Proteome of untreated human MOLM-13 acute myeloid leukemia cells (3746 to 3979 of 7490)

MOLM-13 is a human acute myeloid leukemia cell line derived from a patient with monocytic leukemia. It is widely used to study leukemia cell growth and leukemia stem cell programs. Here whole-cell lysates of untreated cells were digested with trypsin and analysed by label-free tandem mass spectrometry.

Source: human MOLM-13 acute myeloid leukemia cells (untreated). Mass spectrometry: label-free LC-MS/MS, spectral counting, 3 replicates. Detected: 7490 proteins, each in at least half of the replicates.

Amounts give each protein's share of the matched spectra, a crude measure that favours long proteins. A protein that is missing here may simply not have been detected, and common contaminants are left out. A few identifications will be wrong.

3746. ZWINT, Outer kinetochore KNL1 complex subunit ZWINT	35 ppm
3747. CFAP44, Cilia- and flagella-associated protein 44	35 ppm
3748. UTP25, U3 small nucleolar RNA-associated protein 25 homolog	35 ppm
3749. THEM4, Acyl-coenzyme A thioesterase THEM4	35 ppm
3750. ANKRD13A, Ankyrin repeat domain-containing protein 13A	35 ppm
3751. PHF12, PHD finger protein 12	35 ppm
3752. CRYBG3, Very large A-kinase anchor protein	35 ppm
3753. CRADD, Death domain-containing protein CRADD	35 ppm
3754. FCF1, rRNA-processing protein FCF1 homolog	35 ppm
3755. ARFGAP3, ADP-ribosylation factor GTPase-activating protein 3	35 ppm
3756. XP_001715949.2, LOW QUALITY PROTEIN: ovostatin homolog 2	35 ppm
3757. EEF2K, Eukaryotic elongation factor 2 kinase	35 ppm
3758. PEX3, Peroxisomal biogenesis factor 3	35 ppm
3759. BUB1B, Mitotic checkpoint serine/threonine-protein kinase BUB1 beta	35 ppm
3760. DCDC1, Doublecortin domain-containing protein 1	35 ppm
3761. ZNF540, Zinc finger protein 540	35 ppm
3762. SCN4A, Sodium channel protein type 4 subunit alpha	35 ppm
3763. BAP1, Ubiquitin carboxyl-terminal hydrolase BAP1	35 ppm, seen in 2 of 3
3764. NARS2, Asparaginyl-tRNA synthetase	35 ppm
3765. SHCBP1, SHC SH2 domain-binding protein 1	35 ppm
3766. RTN4IP1, NAD(P)H oxidoreductase RTN4IP1, mitochondrial	35 ppm
3767. SNF8, Vacuolar-sorting protein SNF8	35 ppm
3768. OTUD4, OTU domain-containing protein 4	35 ppm
3769. FOSL2, Fos-related antigen 2	35 ppm
3770. ALKBH5, RNA demethylase ALKBH5	35 ppm
3771. NEU1, Sialidase-1	35 ppm
3772. TAOK1, Serine/threonine-protein kinase TAO1	35 ppm
3773. TACC2, Transforming acidic coiled-coil-containing protein 2	35 ppm
3774. P2RY8, S-geranylgeranyl-glutathione receptor P2RY8	35 ppm
3775. AKAP13, A-kinase anchor protein 13	35 ppm
3776. TNS1, Tensin-1	35 ppm
3777. CLCC1, Chloride channel CLIC-like protein 1	35 ppm
3778. YTHDC1, YTH domain-containing protein 1	35 ppm
3779. SMAP1, Stromal membrane-associated protein 1	35 ppm
3780. NOA1, Nitric oxide-associated protein 1	35 ppm
3781. DAD1, Dolichyl-diphosphooligosaccharide--protein glycosyltransferase subunit DAD1	35 ppm
3782. SUN1, SUN domain-containing protein 1	35 ppm
3783. LDAH, Lipid droplet-associated hydrolase	35 ppm
3784. PAK1, Serine/threonine-protein kinase PAK 1	35 ppm
3785. MED20, Mediator of RNA polymerase II transcription subunit 20	35 ppm
3786. BNIP1, Vesicle transport protein SEC20	35 ppm
3787. CEBPD, CCAAT/enhancer-binding protein delta	35 ppm
3788. CHPF2, Chondroitin sulfate glucuronyltransferase	35 ppm
3789. TDRD5, Tudor domain-containing protein 5	35 ppm
3790. QNG1, Queuosine 5'-phosphate N-glycosylase/hydrolase	35 ppm
3791. NRF1, Nuclear respiratory factor 1	35 ppm
3792. GAMT, Guanidinoacetate N-methyltransferase	35 ppm
3793. DERL2, Derlin-2	35 ppm
3794. CLEC18A/CLEC18C, C-type lectin domain family 18 member A	35 ppm
3795. TLR8, Toll-like receptor 8	35 ppm
3796. PTDSS1, Phosphatidylserine synthase 1	35 ppm
3797. MICU1, Calcium uptake protein 1, mitochondrial	35 ppm
3798. POU2F3, POU domain, class 2, transcription factor 3	35 ppm
3799. TENM1, Teneurin-1	35 ppm
3800. COX7A2, Cytochrome c oxidase subunit 7A2, mitochondrial	35 ppm
3801. DICER1, Endoribonuclease Dicer	35 ppm
3802. KIAA1210, Acrosomal protein KIAA1210	35 ppm
3803. LAMP5, Lysosome-associated membrane glycoprotein 5	35 ppm
3804. ZC3H7A, Zinc finger CCCH domain-containing protein 7A	35 ppm
3805. KIAA1549, UPF0606 protein KIAA1549	35 ppm
3806. MAVS, Mitochondrial antiviral-signaling protein	35 ppm
3807. TEDC2, Tubulin epsilon and delta complex protein 2	35 ppm
3808. TMEM259, Membralin	35 ppm
3809. CADPS, Calcium-dependent secretion activator 1	35 ppm
3810. DAG1, Dystroglycan 1	35 ppm
3811. BTBD8, BTB/POZ domain-containing protein 8	35 ppm, seen in 2 of 3
3812. DDX49, Probable ATP-dependent RNA helicase DDX49	35 ppm
3813. LAMA5, Laminin subunit alpha-5	35 ppm
3814. DTX3L, E3 ubiquitin-protein ligase DTX3L	35 ppm
3815. BRAP, BRCA1-associated protein	35 ppm
3816. PRMT3, Protein arginine N-methyltransferase 3	35 ppm
3817. NAV2, Neuron navigator 2	35 ppm
3818. DNAAF10, Dynein axonemal assembly factor 10	35 ppm
3819. ERICH3, Glutamate-rich protein 3	35 ppm
3820. FREM2, FRAS1-related extracellular matrix protein 2	35 ppm
3821. MRPS17, Small ribosomal subunit protein uS17m	35 ppm
3822. METTL15, 12S rRNA N(4)-cytidine methyltransferase METTL15	35 ppm
3823. DCTN3, Dynactin subunit 3	35 ppm
3824. NUDT19, Acyl-coenzyme A diphosphatase NUDT19	35 ppm
3825. APIP, Methylthioribulose-1-phosphate dehydratase	35 ppm
3826. DCTN5, Dynactin subunit 5	35 ppm
3827. RAB7B, Ras-related protein Rab-7b	35 ppm
3828. RNF170, E3 ubiquitin-protein ligase RNF170	35 ppm
3829. CGGBP1, CGG triplet repeat-binding protein 1	35 ppm
3830. XP_003846818.1, FERM and PDZ domain-containing protein 3-like	35 ppm
3831. REEP5, Receptor expression-enhancing protein 5	35 ppm
3832. NFYC, Nuclear transcription factor Y subunit gamma	35 ppm
3833. IMP4, U3 small nucleolar ribonucleoprotein protein IMP4	35 ppm
3834. MIER1, Mesoderm induction early response protein 1	35 ppm
3835. STK31, Serine/threonine-protein kinase 31	35 ppm
3836. LRRC4C, Leucine-rich repeat-containing protein 4C	35 ppm
3837. CALCOCO2, Calcium-binding and coiled-coil domain-containing protein 2	35 ppm
3838. GSK3A, Glycogen synthase kinase-3 alpha	35 ppm
3839. MTFR2, Mitochondrial fission regulator 2	35 ppm
3840. PDCD2L, Programmed cell death protein 2-like	35 ppm
3841. FBXO9, F-box only protein 9	35 ppm
3842. BEND3, BEN domain-containing protein 3	35 ppm
3843. TEX13C, Testis-expressed protein 13C	35 ppm
3844. VPS53, Vacuolar protein sorting-associated protein 53 homolog	35 ppm
3845. RAI1, Retinoic acid-induced protein 1	35 ppm
3846. WNK3, Serine/threonine-protein kinase WNK3	35 ppm
3847. NFKBIE, NF-kappa-B inhibitor epsilon	35 ppm
3848. FNDC3A, Fibronectin type-III domain-containing protein 3A	35 ppm
3849. GOSR2, Golgi SNAP receptor complex member 2	35 ppm
3850. EIPR1, EARP and GARP complex-interacting protein 1	35 ppm
3851. MRPS33, Small ribosomal subunit protein mS33	35 ppm
3852. CPNE8, Copine-8	35 ppm
3853. XP_003960485.1, uncharacterized protein LOC100287171	35 ppm, seen in 2 of 3
3854. TM7SF3, Transmembrane 7 superfamily member 3	35 ppm
3855. MYO1E, Unconventional myosin-Ie	35 ppm
3856. LRCH3, DISP complex protein LRCH3	35 ppm
3857. MAST3, Microtubule-associated serine/threonine-protein kinase 3	35 ppm
3858. SAP130, Histone deacetylase complex subunit SAP130	35 ppm
3859. SLC5A3, Sodium/myo-inositol cotransporter	35 ppm
3860. ZFP36L2, mRNA decay activator protein ZFP36L2	35 ppm
3861. ANKS1A, Ankyrin repeat and SAM domain-containing protein 1A	35 ppm
3862. AKAP3, A-kinase anchor protein 3	35 ppm
3863. RDH14, Retinol dehydrogenase 14	35 ppm
3864. AURKB, Aurora kinase B	35 ppm
3865. MARF1, Meiosis regulator and mRNA stability factor 1	35 ppm
3866. GHITM, Growth hormone-inducible transmembrane protein	35 ppm
3867. NDUFB7, NADH dehydrogenase [ubiquinone] 1 beta subcomplex subunit 7	35 ppm
3868. DENND10, DENN domain-containing protein 10	35 ppm
3869. TDRD6, Tudor domain-containing protein 6	35 ppm
3870. NCKIPSD, NCK-interacting protein with SH3 domain	35 ppm
3871. ACBD5, Acyl-CoA-binding domain-containing protein 5	35 ppm
3872. MRPL22, Large ribosomal subunit protein uL22m	35 ppm
3873. KALRN, Kalirin	35 ppm
3874. ERAP2, Endoplasmic reticulum aminopeptidase 2	35 ppm
3875. NEDD4, E3 ubiquitin-protein ligase NEDD4	35 ppm
3876. NAXD, ATP-dependent (S)-NAD(P)H-hydrate dehydratase	35 ppm
3877. RELN, Reelin	35 ppm
3878. CDC27, Cell division cycle protein 27 homolog	35 ppm
3879. NAA16, N-alpha-acetyltransferase 16, NatA auxiliary subunit	35 ppm
3880. LRRTM3, Leucine-rich repeat transmembrane neuronal protein 3	35 ppm
3881. FBXO7, F-box only protein 7	35 ppm
3882. TMEM192, Transmembrane protein 192	35 ppm
3883. FBXO22, F-box only protein 22	35 ppm
3884. PURA, Transcriptional activator protein Pur-alpha	35 ppm
3885. PEX1, Peroxisomal ATPase PEX1	35 ppm
3886. VMP1, Vacuole membrane protein 1	35 ppm
3887. CHTF18, Chromosome transmission fidelity protein 18 homolog	35 ppm
3888. GOLM2, Protein GOLM2	35 ppm
3889. SCYL2, SCY1-like protein 2	35 ppm
3890. POGLUT3, Protein O-glucosyltransferase 3	35 ppm
3891. TSGA10, Testis-specific gene 10 protein	35 ppm, seen in 2 of 3
3892. CHD3, Chromodomain-helicase-DNA-binding protein 3	35 ppm, seen in 2 of 3
3893. CHD6, Chromodomain-helicase-DNA-binding protein 6	35 ppm, seen in 2 of 3
3894. CAPS2, Calcyphosin-2	35 ppm
3895. UIMC1, BRCA1-A complex subunit RAP80	35 ppm
3896. SENP1, Sentrin-specific protease 1	35 ppm
3897. TTF1, Transcription termination factor 1	35 ppm
3898. MAGT1, Dolichyl-diphosphooligosaccharide--protein glycosyltransferase subunit MAGT1	35 ppm, seen in 2 of 3
3899. SALL4, Sal-like protein 4	35 ppm, seen in 2 of 3
3900. KCNMA1, Calcium-activated potassium channel subunit alpha-1	33 ppm
3901. NPTN, Neuroplastin	33 ppm
3902. NAV1, Neuron navigator 1	33 ppm
3903. SMARCD1, SWI/SNF-related matrix-associated actin-dependent regulator of chromatin subfamily D member 1	33 ppm
3904. CLCN1, Chloride channel protein 1	33 ppm
3905. CBX4, E3 SUMO-protein ligase CBX4	33 ppm
3906. MOCS3, Adenylyltransferase and sulfurtransferase MOCS3	33 ppm
3907. PTPN23, Tyrosine-protein phosphatase non-receptor type 23	33 ppm
3908. MRPS15, Small ribosomal subunit protein uS15m	33 ppm
3909. NP_001004316.2, leucine-, glutamate- and lysine-rich protein 1 isoform 1	33 ppm
3910. LCMT1, Leucine carboxyl methyltransferase 1	33 ppm
3911. STAB1, Stabilin-1	33 ppm
3912. ARPC1A, Actin-related protein 2/3 complex subunit 1A	33 ppm
3913. BUB1, Mitotic checkpoint serine/threonine-protein kinase BUB1	33 ppm
3914. AKAP17A, A-kinase anchor protein 17A	33 ppm
3915. EIF2AK3, Eukaryotic translation initiation factor 2-alpha kinase 3	33 ppm
3916. CD74, HLA class II histocompatibility antigen gamma chain	33 ppm
3917. LIPH, Lipase member H	33 ppm
3918. SNAP91, Clathrin coat assembly protein AP180	33 ppm
3919. SORL1, Sortilin-related receptor	33 ppm
3920. TRAPPC5, Trafficking protein particle complex subunit 5	33 ppm
3921. ZFHX2, Zinc finger homeobox protein 2	33 ppm
3922. SLC23A2, Solute carrier family 23 member 2	33 ppm
3923. CACNA2D2, Voltage-dependent calcium channel subunit alpha-2/delta-2	33 ppm
3924. ITCH, E3 ubiquitin-protein ligase Itchy homolog	33 ppm
3925. FLNC, Filamin-C	33 ppm
3926. DCP2, m7GpppN-mRNA hydrolase	33 ppm
3927. PCIF1, mRNA (2'-O-methyladenosine-N(6)-)-methyltransferase	33 ppm
3928. ERAL1, GTPase Era, mitochondrial	33 ppm
3929. MROH1, Maestro heat-like repeat-containing protein family member 1	33 ppm
3930. GRIP1, Glutamate receptor-interacting protein 1	32 ppm
3931. NLRP1, NACHT, LRR and PYD domains-containing protein 1	32 ppm
3932. SLCO1B1, Solute carrier organic anion transporter family member 1B1	32 ppm
3933. LRRFIP2, Leucine-rich repeat flightless-interacting protein 2	32 ppm
3934. PDRG1, p53 and DNA damage-regulated protein 1	32 ppm
3935. YY1, Transcriptional repressor protein YY1	32 ppm
3936. GNL3L, Guanine nucleotide-binding protein-like 3-like protein	32 ppm
3937. CHEK1, Serine/threonine-protein kinase Chk1	32 ppm
3938. GCHFR, GTP cyclohydrolase 1 feedback regulatory protein	32 ppm
3939. UBE2G1, Ubiquitin-conjugating enzyme E2 G1	32 ppm
3940. SCRN1, Secernin-1	32 ppm
3941. CLN5, Bis(monoacylglycero)phosphate synthase CLN5	32 ppm
3942. DAAM1, Disheveled-associated activator of morphogenesis 1	32 ppm
3943. GLCCI1, Glucocorticoid-induced transcript 1 protein	32 ppm
3944. SETD5, Histone-lysine N-methyltransferase SETD5	32 ppm
3945. CPQ, Carboxypeptidase Q	32 ppm
3946. EIF1AD, Probable RNA-binding protein EIF1AD	32 ppm
3947. C17orf75, Protein Njmu-R1	32 ppm
3948. FRMPD4, FERM and PDZ domain-containing protein 4	32 ppm
3949. RFX7, DNA-binding protein RFX7	32 ppm
3950. CILP, Cartilage intermediate layer protein 1	32 ppm
3951. PIWIL1, Piwi-like protein 1	32 ppm
3952. PKMYT1, Membrane-associated tyrosine- and threonine-specific cdc2-inhibitory kinase	32 ppm
3953. DNAJC17, DnaJ homolog subfamily C member 17	32 ppm
3954. ACOT8, Acyl-coenzyme A thioesterase 8	32 ppm
3955. RBM46, Probable RNA-binding protein 46	32 ppm
3956. LAMTOR5, Ragulator complex protein LAMTOR5	32 ppm
3957. WDR87, WD repeat-containing protein 87	32 ppm
3958. TIGD4, Tigger transposable element-derived protein 4	32 ppm
3959. LRIG1, Leucine-rich repeats and immunoglobulin-like domains protein 1	32 ppm
3960. PTPRU, Receptor-type tyrosine-protein phosphatase U	32 ppm
3961. KDM2A, Lysine-specific demethylase 2A	32 ppm
3962. DDB2, DNA damage-binding protein 2	32 ppm
3963. ATP10D, Phospholipid-transporting ATPase VD	32 ppm
3964. FADD, FAS-associated death domain protein	32 ppm
3965. ANKRD44, Serine/threonine-protein phosphatase 6 regulatory ankyrin repeat subunit B	32 ppm
3966. TP53RK, EKC/KEOPS complex subunit TP53RK	32 ppm
3967. ADAM32, Disintegrin and metalloproteinase domain-containing protein 32	32 ppm
3968. VLDLR, Very low-density lipoprotein receptor	32 ppm
3969. WDR44, WD repeat-containing protein 44	32 ppm
3970. SIN3B, Paired amphipathic helix protein Sin3b	32 ppm
3971. NUB1, NEDD8 ultimate buster 1	32 ppm
3972. HMGCL, Hydroxymethylglutaryl-CoA lyase, mitochondrial	32 ppm
3973. MYB, Transcriptional activator Myb	32 ppm
3974. SYCP2, Synaptonemal complex protein 2	32 ppm
3975. GBP6, Guanylate-binding protein 6	32 ppm
3976. PAXX, Protein PAXX	32 ppm
3977. MLXIP, MLX-interacting protein	32 ppm
3978. USP25, Ubiquitin carboxyl-terminal hydrolase 25	32 ppm
3979. MAD2L1, Mitotic spindle assembly checkpoint protein MAD2A	32 ppm